Title: Bifunctional purine biosynthetic protein ADE5,7 (ADE57), Saccharomyces cerevisiae

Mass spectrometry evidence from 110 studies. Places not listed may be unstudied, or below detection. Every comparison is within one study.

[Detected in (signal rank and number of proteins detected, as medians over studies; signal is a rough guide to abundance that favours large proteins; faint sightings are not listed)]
meiotic cells; #200 of 2600 (1 study)
cultured cells; #250 of 2800 (96 studies, middle half 180 to 370)
colonies; #520 of 2500 (1 study)

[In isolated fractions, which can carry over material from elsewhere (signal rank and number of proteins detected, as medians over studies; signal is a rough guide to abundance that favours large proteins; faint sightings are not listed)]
cultured cells, cytosol; #310 of 2600 (1 study)
cultured cells, soluble fraction; #290 of 2200 (4 studies, 72 to 400)
cultured cells, polysome fraction F2 (disomes); #190 of 920 (1 study)
cultured cells, monosome fraction F1; #210 of 1000 (1 study)
cultured cells, insoluble fraction; #370 of 3000 (2 studies, 200 to 550)
cultured cells, polysome fraction F4; #200 of 810 (1 study)
cultured cells, heavy polysome fraction F5; #190 of 680 (1 study)
cultured cells, vacuoles; #250 of 1200 (2 studies, 240 to 260)
cultured cells, size-exclusion fraction 5 (high molecular weight); #180 of 610 (1 study)
cultured cells, nucleus; #430 of 3300 (1 study)
cultured cells, polysome fraction F3; #220 of 840 (1 study)
cultured cells, mitochondria; #650 of 4100 (1 study)
cultured cells, chromatin; #930 of 4300 (2 studies, 830 to 1000)
cultured cells, 24,000 g pellet; #940 of 3400 (1 study)
cultured cells, 12,000 g pellet; #990 of 3600 (1 study)

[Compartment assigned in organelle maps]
cytosol; yeast cells

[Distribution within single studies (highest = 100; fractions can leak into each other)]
fractions of cultured cells: whole 100, crude membranes 14, carbonate-washed membranes 11, ER membranes, Rtn1 immunoisolation 7
fractions of cultured cells: 100 kDa filter retentate 100, 50 kDa filter retentate 86, 30 kDa filter retentate 36
fractions of cultured cells: cytosol 100, 3,000 g pellet 25, 1,000 g pellet 23, 12,000 g pellet 19, down to 78,000 g pellet 5

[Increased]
42 °C for 60 min vs 25 °C, Hsf1-depleted Msn2/4-deleted cells, in Saccharomyces cerevisiae cells: 2× (n=3)
37 °C for 60 min vs 25 °C, Hsf1-depleted Msn2/4-deleted cells, in Saccharomyces cerevisiae cells: 2.1× (n=3)
Hsf1 depletion with Msn2/Msn4 deletion vs wild type, at 37 °C for 60 min, in Saccharomyces cerevisiae cells: 2.4× (n=3)
42 °C for 30 min vs 25 °C, Hsf1-depleted Msn2/4-deleted cells, in Saccharomyces cerevisiae anchor-away strain cells: 1.6× (n=3)
desiccated and rehydrated soluble fraction vs total lysate, in clarified lysate of Saccharomyces cerevisiae BY4742 cells from log-phase culture: 1.9× (n=3)
37 °C vs 23 °C in wild type, in mitochondria isolated from Saccharomyces cerevisiae YPH499 cells: 1.8× (n=4)

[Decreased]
nitrogen limitation (C/N 50) vs carbon limitation, in Saccharomyces cerevisiae chemostat cultures at dilution rate 0.2 per hour: 1.4× (n=2)

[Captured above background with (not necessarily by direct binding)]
wild-type uS5-FTP pull-down vs FTP alone, in FTP affinity purifications from Saccharomyces cerevisiae cells: quantified only in uS5 wild type (n=4)
GFP-Atg11 pull-down vs GFP alone, in anti-GFP pull-downs from phosphate-starved Saccharomyces cerevisiae cells: 3.3× (n=4)
Pwp2-GFP pull-down vs GFP alone, both with b2-DHFR clogger induced, in GFP-Trap pull-downs from baker's yeast cells: quantified only in Pwp2 clogger (n=4)

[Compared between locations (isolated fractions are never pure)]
pellet vs supernatant fraction, unstressed, in high-speed sedimentation fractions of cross-linked lysate of Saccharomyces cerevisiae cells expressing Myc-tagged Tpk3: 14× lower (n=3)
Elo3-isolated ER membranes vs whole cell lysate, in Saccharomyces cerevisiae cells expressing Elo3 bait grown in SCD complete medium: 3× lower (n=3)
Rtn1-isolated ER membranes vs whole cell lysate, in Saccharomyces cerevisiae cells expressing Rtn1 bait grown in SCD complete medium: 3.2× lower (n=3)

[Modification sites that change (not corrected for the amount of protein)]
S455 phosphorylation (P07244): starvation vs exponential growth, in Saccharomyces cerevisiae BY4741 cells: 6.9× higher (n=2)